## Mus musculus Grb7 Growth factor receptor-bound protein 7

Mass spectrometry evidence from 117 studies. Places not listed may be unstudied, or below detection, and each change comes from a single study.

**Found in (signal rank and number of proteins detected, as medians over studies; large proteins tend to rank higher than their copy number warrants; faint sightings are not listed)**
  intestinal crypts: #1000 of 4100 (1 study)
  Hepa 1-6 cells: #1900 of 6100 (2 studies, 1900 to 2000)
  colon: #2500 of 8800 (3 studies, 1800 to 4600)
  pancreatic cancer organoids: #2200 of 5100 (1 study)
  ileum: #2500 of 6100 (1 study)
  neural stem cells: #1800 of 3100 (1 study)
  AML12 cells: #2500 of 5800 (2 studies, 2400 to 2700)
  Paneth cells (Mus musculus with Salmonella enterica): #2400 of 4600 (1 study)
  intestinal organoids: #2500 of 5300 (2 studies, 2500 to 2600)
  liver: #2700 of 5700 (50 studies, middle half 2200 to 3000)
  CGR8 cells: #2800 of 6000 (1 study)
  proximal colon: #2800 of 5900 (1 study)
  distal colon: #2800 of 6000 (1 study)
  Paneth cells: #2500 of 4600 (1 study)
  NIH-3T3 cells: #3000 of 6800 (1 study)
  mIMCD-3 cells: #2700 of 5100 (2 studies, 2300 to 3000)
  kidney tubules: #3000 of 6100 (2 studies, 2800 to 3200)
  pluripotent stem cells: #3500 of 7000 (1 study)
  embryonic fibroblasts: #3500 of 7000 (2 studies, 2900 to 4200)
  kidney: #3500 of 6600 (9 studies, middle half 3500 to 4100)
  intestinal epithelial cells: #3700 of 7300 (1 study)
  lung adenocarcinoma cells: #3200 of 5500 (1 study)
  colon epithelium (Mus musculus with Citrobacter rodentium): #3500 of 6300 (1 study)
  MIN6 cells: #4000 of 8300 (1 study)
  blastocyst: #3300 of 5200 (2 studies, 2400 to 4100)
  pancreatic epithelial cells: #3400 of 5400 (1 study)
  embryonic stem cells: #3300 of 5000 (7 studies, 2100 to 3900)
  colon epithelial cells: #3900 of 6800 (3 studies, 2600 to 4700)
  gastruloids: #3500 of 5500 (1 study)
  hepatocytes: #4100 of 7700 (2 studies, 3900 to 4400)
  LM3 cells: #3600 of 5800 (1 study)
  pancreatic cancer cells: #4000 of 7100 (1 study)
  anterior presomitic mesoderm: #4300 of 7800 (1 study)
  hepatoma cells: #4500 of 8600 (1 study)
  small cell lung cancer cells: #3700 of 5700 (1 study)
  embryo: #3800 of 5700 (1 study)
  posterior presomitic mesoderm: #4400 of 7800 (1 study)
  spermatogonia: #3900 of 5900 (2 studies, 3100 to 4700)
  small intestine: #4200 of 6900 (1 study)
  intestine: #4400 of 7600 (3 studies, 2500 to 5200)
  lung: #4600 of 8000 (2 studies, 3300 to 5800)
  somites: #4600 of 7800 (1 study)
  pancreas: #4900 of 7900 (1 study)
  large intestine: #4800 of 7300 (1 study)
  brain: #7000 of 11000 (1 study)

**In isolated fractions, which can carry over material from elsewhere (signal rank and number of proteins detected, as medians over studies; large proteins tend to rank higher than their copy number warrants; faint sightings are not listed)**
  liver, nuclear extract: #1600 of 6500 (1 study)

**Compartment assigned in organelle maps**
  cytoplasm: liver

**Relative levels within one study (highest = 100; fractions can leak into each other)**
  liver 100, kidney 58, brain 22

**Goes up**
  TLR9 ligand added vs none, in wild-type B cells stimulated with anti-IgM and anti-CD40 [splenic CD23+ B cells from mice, purified and stimulated in vitro]: 3.3-fold (n=4)
  TLR9 ligand added vs none, in Rock1 knockout B cells stimulated with anti-IgM and anti-CD40 [splenic CD23+ B cells from mice, purified and stimulated in vitro]: 3.8-fold (n=4)
  D-alpha-hydroxybutyrate vs control [activated CD8+ T cells isolated from spleen and lymph nodes of mice]: quantified only in DAHB (n=3)
  24 h of epiblast-like cell induction vs untreated [mouse embryonic stem cells (E14TG2a) differentiated towards epiblast-like cells]: 8.4-fold (n=4)
  48 h of epiblast-like cell induction vs untreated [mouse embryonic stem cells (E14TG2a) differentiated towards epiblast-like cells]: 69-fold (n=4)
  72 h of epiblast-like cell induction vs untreated [mouse embryonic stem cells (E14TG2a) differentiated towards epiblast-like cells]: 96-fold (n=4)
  serum/LIF steady state vs 2iL ground state [mouse E14Tg2a embryonic stem cells]: 1.7-fold (n=3)
  epiblast-like stem cells (72 h) vs 2iL ground state [mouse E14Tg2a embryonic stem cells]: 3.2-fold (n=3)
  2iL to serum/LIF for 3 days vs 2iL [mouse E14Tg2a embryonic stem cells]: 2.4-fold (n=3)
  2iL to serum/LIF for 7 days vs 2iL [mouse E14Tg2a embryonic stem cells]: 2.6-fold (n=3); this study has 2 more such comparisons
  epiblast-like cells (48 h differentiation) vs naive embryonic stem cells, both wild type [epiblast-like cells differentiated for 48 h from mouse J1 embryonic stem cells vs naive mouse J1 embryonic stem cells cultured in 2i/LIF]: 3.8-fold (n=3)
  NPLC0393 vs no NPLC0393, both with CCl4 [liver of male C57BL/6 mice]: 1.4-fold (n=3)
  cerulein-induced acute pancreatitis vs sham [pancreas of mice]: 1.6-fold (n=6)
  early pachytene vs zygotene spermatocytes [sorted male germ cells from mouse testis]: quantified only in Early pachytene (n=3)

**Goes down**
  wild-type C. rodentium-attached cells (6 dpi) vs uninfected [EpCAM+ colonic epithelial cells sorted from distal colon of C57BL/6 mice]: 1.7-fold (n=3)
  CRM12 C. rodentium-attached cells (6 dpi) vs uninfected [EpCAM+ colonic epithelial cells sorted from distal colon of C57BL/6 mice]: 2-fold (n=3)
  ZNG1 mutant vs wild type, both with Beng50 [cultured mouse cells with mutant ZNG1 vs cultured mouse cells with wild-type ZNG1]: 1.8-fold (n=4)
  treated vs untreated [distal colon of mice]: 1.8-fold (n=8)
  72 h vs 0 h [mouse embryonic stem cell-derived gastruloids]: 2.3-fold (n=3)
  96 h vs 0 h [mouse embryonic stem cell-derived gastruloids]: 1.5-fold (n=3)
  120 h vs 0 h [mouse embryonic stem cell-derived gastruloids]: 1.7-fold (n=3)
  liver-specific Lonp1 knockout vs wild type [liver of mice]: 1.5-fold (n=3)
  hepatocyte-specific Atg7 knockout vs control [cytoplasmic fraction of livers from 3-month-old C57BL/6 mice]: 1.6-fold

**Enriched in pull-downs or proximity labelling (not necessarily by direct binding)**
  RACK2 pull-down vs beads without RACK2 [pull-downs with avidin beads from mouse liver lysate]: 8.4-fold (n=2)

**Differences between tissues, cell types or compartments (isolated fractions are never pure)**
  RFP-positive vs reporter-negative cells [FACS-sorted cells from mouse embryonic stem cell-derived gastruloids]: 2.9-fold higher (n=3)
  kidney vs brain [Mus musculus]: 2.6-fold higher (n=2)
  kidney vs liver, ZT4 [Mus musculus nuclear extract]: 1.7-fold lower (n=3)
  kidney vs liver, ZT7 [Mus musculus nuclear extract]: 1.9-fold lower (n=3)
  liver vs brain [Mus musculus]: 4.6-fold higher (n=2)
  lung vs liver, ZT7 [Mus musculus nuclear extract]: 5.4-fold lower (n=3)
  lung vs liver, ZT10 [Mus musculus nuclear extract]: 3.1-fold lower (n=3)

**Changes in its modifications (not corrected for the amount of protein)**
  S364 phosphorylation (Q03160): Ybx1 shRNA knockdown vs non-targeting shRNA [mouse Ba/F3 pro-B cells expressing JAK2 V617F]: 1.5-fold lower (n=4)
  S364 phosphorylation (Q03160): long-acting glucagon analogue vs vehicle, chow diet [liver of mice]: 3-fold lower (n=4)
  S42 phosphorylation (UID103741): 0.1 Gy X-rays vs unirradiated, 0.5 h after irradiation [mouse IB10 embryonic stem cells]: 1.5-fold higher (n=6)
  S49 phosphorylation (UID103742): 0.1 Gy X-rays vs unirradiated, 0.5 h after irradiation [mouse IB10 embryonic stem cells]: 1.6-fold higher (n=6)
  S62 phosphorylation (Q03160): 72 h of epiblast-like cell induction vs untreated [mouse embryonic stem cells (E14TG2a) differentiated towards epiblast-like cells]: quantified only in 72 h (n=4)
  S75 phosphorylation (Q03160): JAK2 V617F vs wild-type JAK2, both untreated [mouse Ba/F3 pro-B cells expressing JAK2]: 2.7-fold higher (n=4)
  S75 phosphorylation (Q03160): MEK inhibitor vs DMSO [mouse Ba/F3 pro-B cells expressing JAK2 V617F]: quantified only in DMSO (n=4)
  S86 phosphorylation (Q03160): Ybx1 shRNA knockdown vs non-targeting shRNA [mouse Ba/F3 pro-B cells expressing JAK2 V617F]: 1.9-fold lower (n=4)
  S86 phosphorylation (Q03160): quizartinib (24 h) vs untreated [mouse Ba/F3 cells expressing FLT3-ITD with the insertion in the juxtamembrane domain]: 3.4-fold lower (n=4)
  S86 phosphorylation (Q03160): 72 h of epiblast-like cell induction vs untreated [mouse embryonic stem cells (E14TG2a) differentiated towards epiblast-like cells]: quantified only in 72 h (n=4)
  T23 phosphorylation (Q03160): 72 h of epiblast-like cell induction vs untreated [mouse embryonic stem cells (E14TG2a) differentiated towards epiblast-like cells]: quantified only in 72 h (n=4)
  T27 phosphorylation (Q03160): 72 h of epiblast-like cell induction vs untreated [mouse embryonic stem cells (E14TG2a) differentiated towards epiblast-like cells]: quantified only in 72 h (n=4)